# Rattus norvegicus Cspg4 (Chondroitin sulfate proteoglycan 4) [Q00657]

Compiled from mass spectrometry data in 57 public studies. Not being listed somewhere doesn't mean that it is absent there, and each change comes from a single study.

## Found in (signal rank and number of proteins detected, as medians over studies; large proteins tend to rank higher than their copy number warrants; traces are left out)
* cardiomyocytes	no. 250 of 3500 (4 studies, 140 to 330)
* C6 cells	no. 150 of 1100 (2 studies, 55 to 240)
* cardiomyocyte-neuron co-culture	no. 230 of 2500 (1 study)
* biotube graft	no. 300 of 1600 (1 study)
* cerebrospinal fluid	no. 260 of 990 (1 study)
* cardiac fibroblasts	no. 500 of 2800 (1 study)
* cochlea	no. 490 of 2000 (1 study)
* urine	no. 500 of 1900 (1 study)
* atrial cardiomyocytes	no. 770 of 4400 (1 study)
* bone marrow mesenchymal stromal cells	no. 1100 of 7300 (1 study)
* primitive heart tube	no. 1100 of 7100 (1 study)
* lung	no. 910 of 5100 (3 studies, 860 to 1000)
* heart ventricle	no. 600 of 2100 (1 study)
* left ventricle	no. 1100 of 5400 (1 study)
* Sertoli cells	no. 1000 of 4400 (1 study)
* left atrium	no. 1200 of 5600 (1 study)
* right atrium	no. 1200 of 5700 (1 study)
* right ventricle	no. 1300 of 5300 (1 study)
* hippocampus	no. 1800 of 5600 (5 studies, 1200 to 3100)
* heart left ventricle	no. 1400 of 3400 (3 studies, 1400 to 1600)
* trigeminal ganglion	no. 1700 of 4800 (1 study)
* heart	no. 1600 of 4400 (7 studies, 920 to 2700)
* skeletal muscle	no. 1300 of 2600 (2 studies, 1200 to 1400)
* spinal cord	no. 2100 of 5500 (4 studies, 1600 to 2600)
* cerebellar white matter	no. 2000 of 4900 (1 study)
* lateral septum	no. 1800 of 3800 (1 study)
* brain	no. 1800 of 3600 (4 studies, 500 to 3200)
* frontal cortex	no. 2500 of 5800 (2 studies, 2400 to 2500)
* glomerulus	no. 2800 of 6200 (1 study)
* testis	no. 1900 of 2900 (1 study)
* R28 cells	no. 2400 of 4200 (1 study)
* medial amygdala	no. 2600 of 4500 (1 study)
* cerebellum molecular layer	no. 2800 of 5100 (1 study)
* neurointermediate lobe of pituitary	no. 3500 of 7400 (2 studies, 3500 to 3600)
* kidney	no. 3400 of 6200 (2 studies, 3100 to 3800)

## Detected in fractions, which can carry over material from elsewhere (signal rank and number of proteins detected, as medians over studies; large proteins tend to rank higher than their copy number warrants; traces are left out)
* C6 cells, extracellular vesicles	no. 12 of 140 (1 study)
* C6 cells, culture medium	no. 91 of 630 (1 study)
* cardiomyocytes, membranes and myofilaments	no. 140 of 1500 (1 study)
* neonatal ventricular myocytes, culture medium	no. 180 of 620 (1 study)
* right ventricle, mitochondria	no. 460 of 2500 (1 study)

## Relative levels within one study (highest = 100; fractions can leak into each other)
* lung 100, heart 77, skeletal muscle 42, brain 30, down to liver 9
* lung 100, skeletal muscle 52, kidney 16, testis 11
* tumor cell spheroids 100

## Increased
* 3D spheroid culture vs 2D monolayer culture, in primary cells from DMBA-induced mammary tumours of female Wistar rats, expanded in culture: 4.3-fold (n=5)
* Torin1 vs untreated, wild type, in rat RCS chondrosarcoma cells: 2.2-fold (n=4)

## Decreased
* angiotumoroid (tumor cells plus microvascular fragments) vs tumor cell spheroid, in angiotumoroids of primary rat breast tumor cells co-cultured with adipose-derived microvascular fragments in low-attachment culture vs spheroids of primary rat breast tumor cells grown in low-attachment culture: quantified only in Tumor spheroid (n=4)

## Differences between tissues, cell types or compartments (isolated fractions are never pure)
* C6 glioma cells vs astrocytes, in Rattus norvegicus: quantified only in C6 glioma (n=11)
* cardiac fibroblasts vs cardiomyocytes, in Rattus norvegicus: 2.8-fold lower (n=3)
* kidney vs lung, in Rattus norvegicus: 6.8-fold lower (n=8, technical repeats)
* tubules vs glomeruli, after ex vivo perifusion, in Rattus norvegicus: 38-fold lower (n=3)
* lung vs kidney, in Rattus norvegicus: 5.4-fold higher (n=4)
* leg muscle vs kidney, in Rattus norvegicus: 3.2-fold higher (n=4)